Title: CHLRE_03g185650v5 – Cilia- and flagella-associated protein 251 in Chlamydomonas reinhardtii

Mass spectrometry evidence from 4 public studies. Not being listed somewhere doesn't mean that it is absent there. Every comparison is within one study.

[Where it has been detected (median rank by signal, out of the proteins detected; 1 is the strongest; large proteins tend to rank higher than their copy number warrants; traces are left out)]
- cultured cells  rank 2500 of 9200 (2 studies, 1300 to 3700)

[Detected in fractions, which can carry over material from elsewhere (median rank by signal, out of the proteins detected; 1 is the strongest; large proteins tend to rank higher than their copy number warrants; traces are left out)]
- cultured cells, cilia  rank 81 of 820 (1 study)
- cilia  rank 100 of 1100 (1 study)